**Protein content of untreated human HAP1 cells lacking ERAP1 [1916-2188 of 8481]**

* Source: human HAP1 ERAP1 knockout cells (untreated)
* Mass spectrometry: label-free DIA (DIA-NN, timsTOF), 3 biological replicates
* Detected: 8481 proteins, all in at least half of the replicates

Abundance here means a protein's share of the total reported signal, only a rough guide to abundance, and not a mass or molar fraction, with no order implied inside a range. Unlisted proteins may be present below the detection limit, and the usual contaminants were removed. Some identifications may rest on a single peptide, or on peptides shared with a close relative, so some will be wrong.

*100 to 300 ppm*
* ACAD9, Complex I assembly factor ACAD9, mitochondrial
* ACADVL, Very long-chain specific acyl-CoA dehydrogenase, mitochondrial
* ADNP, Activity-dependent neuroprotector homeobox protein
* AHCYL1, S-adenosylhomocysteine hydrolase-like protein 1
* ALDH3A2, Aldehyde dehydrogenase family 3 member A2
* APIP, Methylthioribulose-1-phosphate dehydratase
* APOO, MICOS complex subunit MIC26
* ARMT1, Damage-control phosphatase ARMT1
* ATAD1, Outer mitochondrial transmembrane helix translocase
* ATP1B1, Sodium/potassium-transporting ATPase subunit beta-1
* BLM, RecQ-like DNA helicase BLM
* CAB39, Calcium-binding protein 39
* CCNB1, G2/mitotic-specific cyclin-B1
* CENPV, Centromere protein V
* CERS2, Ceramide synthase 2
* CGGBP1, CGG triplet repeat-binding protein 1
* CHAF1B, Chromatin assembly factor 1 subunit B
* CHCHD3, MICOS complex subunit MIC19
* CHMP2B, Charged multivesicular body protein 2b
* CNPY2, Protein canopy homolog 2
* CRK, Adapter molecule crk
* CTNNB1, Catenin beta-1
* CYRIB, CYFIP-related Rac1 interactor B
* DDX56, Probable ATP-dependent RNA helicase DDX56
* DTD1, D-aminoacyl-tRNA deacylase 1
* EDC3, Enhancer of mRNA-decapping protein 3
* EIF2D, Eukaryotic translation initiation factor 2D
* EMC3, ER membrane protein complex subunit 3
* EMC6, ER membrane protein complex subunit 6
* F11R, Junctional adhesion molecule A
* FNTB, Protein farnesyltransferase subunit beta
* GALK2, N-acetylgalactosamine kinase
* GET4, Golgi to ER traffic protein 4 homolog
* GNB4, Guanine nucleotide-binding protein subunit beta-4
* GOLIM4, Golgi integral membrane protein 4
* HBS1L, HBS1-like protein
* HDDC2, 5'-deoxynucleotidase HDDC2
* HDHD5, Haloacid dehalogenase-like hydrolase domain-containing 5
* HLTF, Helicase-like transcription factor
* HPF1, Histone PARylation factor 1
* KRR1, KRR1 small subunit processome component homolog
* KYAT3, Kynurenine--oxoglutarate transaminase 3
* LARP4, La-related protein 4
* LARP4B, La-related protein 4B
* LPCAT1, Lysophosphatidylcholine acyltransferase 1
* MED1, Mediator of RNA polymerase II transcription subunit 1
* MOB4, MOB-like protein phocein
* MRPS23, Small ribosomal subunit protein mS23
* MRPS9, Small ribosomal subunit protein uS9m
* MTAP, S-methyl-5'-thioadenosine phosphorylase
* NARS2, Asparaginyl-tRNA synthetase
* NCAPH2, Condensin-2 complex subunit H2
* NCSTN, Nicastrin
* NDUFA5, NADH dehydrogenase [ubiquinone] 1 alpha subcomplex subunit 5
* NOL10, Nucleolar protein 10
* NOP16, Nucleolar protein 16
* NPLOC4, Nuclear protein localization protein 4 homolog
* OSBPL8, Oxysterol-binding protein-related protein 8
* PALS2, Protein PALS2
* PARN, Poly(A)-specific ribonuclease PARN
* PCK2, Phosphoenolpyruvate carboxykinase [GTP], mitochondrial
* PIN4, Peptidyl-prolyl cis-trans isomerase NIMA-interacting 4
* PLBD2, Putative phospholipase B-like 2
* PLOD1, Procollagen-lysine,2-oxoglutarate 5-dioxygenase 1
* PLRG1, Pleiotropic regulator 1
* PMM2, Phosphomannomutase 2
* PMVK, Phosphomevalonate kinase
* PODXL, Podocalyxin
* POGLUT3, Protein O-glucosyltransferase 3
* POGZ, Pogo transposable element with ZNF domain
* POLR1A, DNA-directed RNA polymerase I subunit RPA1
* POLR2E, DNA-directed RNA polymerases I, II, and III subunit RPABC1
* PRIM1, DNA primase small subunit
* PRRC1, Protein PRRC1
* PTCD3, Small ribosomal subunit protein mS39
* PUM1, Pumilio homolog 1
* RAB8B, Ras-related protein Rab-8B
* RB1, Retinoblastoma-associated protein
* RPL7L1, Ribosomal protein uL30-like
* RTF1, RNA polymerase-associated protein RTF1 homolog
* SAPCD2, Suppressor APC domain-containing protein 2
* SARS2, Serine--tRNA ligase, mitochondrial
* SCP2, Sterol carrier protein 2
* SEC23B, Protein transport protein Sec23B
* SEH1L, Nucleoporin SEH1
* SEMA4C, Semaphorin-4C
* SNRPC, U1 small nuclear ribonucleoprotein C
* SNX1, Sorting nexin-1
* SPAG9, C-Jun-amino-terminal kinase-interacting protein 4
* SRC, Proto-oncogene tyrosine-protein kinase Src
* SRPRB, Signal recognition particle receptor subunit beta
* SUPT5H, Transcription elongation factor SPT5
* TACO1, Translational activator of cytochrome c oxidase 1
* TMEM97, Sigma intracellular receptor 2
* TNPO3, Transportin-3
* TPX2, Targeting protein for Xklp2
* UCHL3, Ubiquitin carboxyl-terminal hydrolase isozyme L3
* UFL1, E3 UFM1-protein ligase 1
* USP10, Ubiquitin carboxyl-terminal hydrolase 10
* XAB2, Pre-mRNA-splicing factor SYF1
* ZNF512, Zinc finger protein 512

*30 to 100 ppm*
* AAMP, Angio-associated migratory cell protein
* ABCB10, ATP-binding cassette sub-family B member 10, mitochondrial
* ABCB7, Iron-sulfur clusters transporter ABCB7, mitochondrial
* ABCF3, ATP-binding cassette sub-family F member 3
* AKR1E2, 1,5-anhydro-D-fructose reductase
* AP3D1, AP-3 complex subunit delta-1
* ARPP19, cAMP-regulated phosphoprotein 19
* ATL2, Atlastin-2
* ATP5MK, ATP synthase F(0) complex subunit k, mitochondrial
* BABAM1, BRISC and BRCA1-A complex member 1
* BAZ2A, Bromodomain adjacent to zinc finger domain protein 2A
* BUB1B, Mitotic checkpoint serine/threonine-protein kinase BUB1 beta
* BUD31, Protein BUD31 homolog
* CD47, Leukocyte surface antigen CD47
* CDK4, Cyclin-dependent kinase 4
* CDK5, Cyclin-dependent kinase 5
* CDK7, Cyclin-dependent kinase 7
* CFDP1, Craniofacial development protein 1
* CHD1, Chromodomain-helicase-DNA-binding protein 1
* CHPT1, Cholinephosphotransferase 1
* CORO7, Coronin-7
* COX7A2, Cytochrome c oxidase subunit 7A2, mitochondrial
* CPD, Carboxypeptidase D
* CPOX, Oxygen-dependent coproporphyrinogen-III oxidase, mitochondrial
* CSNK1E, Casein kinase I isoform epsilon
* CSTF1, Cleavage stimulation factor subunit 1
* CTR9, RNA polymerase-associated protein CTR9 homolog
* DERL2, Derlin-2
* DHRS7, Dehydrogenase/reductase SDR family member 7
* DHX36, ATP-dependent DNA/RNA helicase DHX36
* DNAJC9, DnaJ homolog subfamily C member 9
* DPM1, Dolichol-phosphate mannosyltransferase subunit 1
* DUSP9, Dual specificity protein phosphatase 9
* DYNC1LI2, Cytoplasmic dynein 1 light intermediate chain 2
* EFNB1, Ephrin-B1
* EPHA2, Ephrin type-A receptor 2
* EPS15L1, Epidermal growth factor receptor substrate 15-like 1
* ERLIN2, Erlin-2
* EXOSC7, Exosome complex component RRP42
* EXOSC8, Exosome complex component RRP43
* FAF2, FAS-associated factor 2
* FANCD2, Fanconi anemia group D2 protein
* FKBP5, Peptidyl-prolyl cis-trans isomerase FKBP5
* FN3K, Fructosamine-3-kinase
* GALNT2, Polypeptide N-acetylgalactosaminyltransferase 2
* GCLC, Glutamate--cysteine ligase catalytic subunit
* GEMIN2, Gem-associated protein 2
* GHITM, Growth hormone-inducible transmembrane protein
* GLYR1, Cytokine-like nuclear factor N-PAC
* GMPPB, Mannose-1-phosphate guanylyltransferase catalytic subunit beta
* GNAI3, Guanine nucleotide-binding protein G(i) subunit alpha-3
* GNS, N-acetylglucosamine-6-sulfatase
* GOLPH3, Golgi phosphoprotein 3
* GPHN, Gephyrin
* GTF3C4, General transcription factor 3C polypeptide 4
* GYS1, Glycogen [starch] synthase, muscle
* HELLS, Lymphoid-specific helicase
* IARS2, Isoleucine--tRNA ligase, mitochondrial
* IMPDH1, Inosine-5'-monophosphate dehydrogenase 1
* INCENP, Inner centromere protein
* INTS2, Integrator complex subunit 2
* INTS3, Integrator complex subunit 3
* IRF2BP1, Interferon regulatory factor 2-binding protein 1
* KCTD5, BTB/POZ domain-containing protein KCTD5
* KIF22, Kinesin-like protein KIF22
* LAMTOR1, Ragulator complex protein LAMTOR1
* LAMTOR2, Ragulator complex protein LAMTOR2
* LARP7, La-related protein 7
* LEO1, RNA polymerase-associated protein LEO1
* LIMA1, LIM domain and actin-binding protein 1
* LRRC41, Leucine-rich repeat-containing protein 41
* LYPLA2, Acyl-protein thioesterase 2
* MAPK14, Mitogen-activated protein kinase 14
* MBD3, Methyl-CpG-binding domain protein 3
* MINPP1, Multiple inositol polyphosphate phosphatase 1
* MMS19, MMS19 nucleotide excision repair protein homolog
* MPG, DNA-3-methyladenine glycosylase
* MPHOSPH8, M-phase phosphoprotein 8
* MPZL1, Myelin protein zero-like protein 1
* MRPL19, Large ribosomal subunit protein bL19m
* MRPL41, Large ribosomal subunit protein mL41
* MRPL53, Large ribosomal subunit protein mL53
* MRPS2, Small ribosomal subunit protein uS2m
* MRPS7, Small ribosomal subunit protein uS7m
* MSI1, RNA-binding protein Musashi homolog 1
* MYD88, Myeloid differentiation primary response protein MyD88
* MYO1C, Unconventional myosin-Ic
* MYO3B, Myosin-IIIb
* NCKAP1, Nck-associated protein 1
* NDUFA9, NADH dehydrogenase [ubiquinone] 1 alpha subcomplex subunit 9, mitochondrial
* NDUFB3, NADH dehydrogenase [ubiquinone] 1 beta subcomplex subunit 3
* NIT2, Omega-amidase NIT2
* NOL6, Nucleolar protein 6
* NOP9, Nucleolar protein 9
* NTPCR, Cancer-related nucleoside-triphosphatase
* NUDT1, Oxidized purine nucleoside triphosphate hydrolase
* NXF1, Nuclear RNA export factor 1
* PAK1, Serine/threonine-protein kinase PAK 1
* PCLAF, PCNA-associated factor
* PHKA1, Phosphorylase b kinase regulatory subunit alpha, skeletal muscle isoform
* POLRMT, DNA-directed RNA polymerase, mitochondrial
* PON2, Serum paraoxonase/arylesterase 2
* POTEF, POTE ankyrin domain family member F
* PPP1R8, Nuclear inhibitor of protein phosphatase 1
* PPP4C, Serine/threonine-protein phosphatase 4 catalytic subunit
* PPP4R1, Serine/threonine-protein phosphatase 4 regulatory subunit 1
* PPP4R3A, Serine/threonine-protein phosphatase 4 regulatory subunit 3A
* PRC1, Protein regulator of cytokinesis 1
* PRKACA, cAMP-dependent protein kinase catalytic subunit alpha
* PRKAR1A, cAMP-dependent protein kinase type I-alpha regulatory subunit
* PRKRA, Interferon-inducible double-stranded RNA-dependent protein kinase activator A
* PRP4K, Serine/threonine-protein kinase PRP4 homolog
* PRPF38A, Pre-mRNA-splicing factor 38A
* PSMF1, Proteasome inhibitor PI31 subunit
* PTMS, Parathymosin
* PWP1, Periodic tryptophan protein 1 homolog
* RBM12B, RNA-binding protein 12B
* RBM17, Splicing factor 45
* RBM28, RNA-binding protein 28
* RCL1, RNA 3'-terminal phosphate cyclase-like protein
* RFT1, Man(5)GlcNAc(2)-PP-dolichol translocation protein RFT1
* RPL22L1, Ribosomal protein eL22-like
* RPP30, Ribonuclease P protein subunit p30
* RRP1, Ribosomal RNA processing protein 1 homolog A
* S100A6, Protein S100-A6
* SAMHD1, Deoxynucleoside triphosphate triphosphohydrolase SAMHD1
* SAR1B, Small COPII coat GTPase SAR1B
* SATB1, DNA-binding protein SATB1
* SCFD1, Sec1 family domain-containing protein 1
* SEC16A, Protein transport protein Sec16A
* SEC24B, Protein transport protein Sec24B
* SEPTIN6, Septin-6
* SHPK, Sedoheptulokinase
* SLC16A3, Monocarboxylate transporter 4
* SLC27A4, Long-chain fatty acid transport protein 4
* SLC35B2, Adenosine 3'-phospho 5'-phosphosulfate transporter 1
* SLTM, SAFB-like transcription modulator
* SMIM20, Small integral membrane protein 20
* SMNDC1, Survival of motor neuron-related-splicing factor 30
* SORT1, Sortilin
* SPNS1, Protein spinster homolog 1
* SPTLC1, Serine palmitoyltransferase 1
* SRP54, Signal recognition particle subunit SRP54
* SYNE2, Nesprin-2
* TBL2, Transducin beta-like protein 2
* THEM6, Protein THEM6
* THUMPD3, tRNA (guanine(6)-N(2))-methyltransferase THUMP3
* TMEM43, Transmembrane protein 43
* TMT1A, Thiol S-methyltransferase TMT1A
* TMX4, Thioredoxin-related transmembrane protein 4
* TPP1, Tripeptidyl-peptidase 1
* TRAPPC4, Trafficking protein particle complex subunit 4
* TRUB1, Pseudouridylate synthase TRUB1
* TWF1, Twinfilin-1
* UBE2Q1, Ubiquitin-conjugating enzyme E2 Q1
* UBE3A, Ubiquitin-protein ligase E3A
* UBR4, E3 ubiquitin-protein ligase UBR4
* UBR7, Putative E3 ubiquitin-protein ligase UBR7
* UQCR10, Cytochrome b-c1 complex subunit 9
* UTP15, U3 small nucleolar RNA-associated protein 15 homolog
* VRK1, Serine/threonine-protein kinase VRK1
* VTA1, Vacuolar protein sorting-associated protein VTA1 homolog
* WAPL, Wings apart-like protein homolog
* WDR46, WD repeat-containing protein 46
* WDR70, WD repeat-containing protein 70
* WDR76, WD repeat-containing protein 76
* XPNPEP1, Xaa-Pro aminopeptidase 1
* YES1, Tyrosine-protein kinase Yes
* YIPF4, Protein YIPF4
* YKT6, Synaptobrevin homolog YKT6
* YTHDC1, YTH domain-containing protein 1
* ZC3H11A, Zinc finger CCCH domain-containing protein 11A